APZ42_017128 – Chitin-binding type-2 domain-containing protein, Daphnia magna

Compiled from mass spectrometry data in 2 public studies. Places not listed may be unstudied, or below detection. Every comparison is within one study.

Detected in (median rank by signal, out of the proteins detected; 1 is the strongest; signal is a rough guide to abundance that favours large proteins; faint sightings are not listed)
whole body  #360 of 4400 (1 study)
gut  #620 of 5000 (1 study)
whole organism  #770 of 2300 (1 study)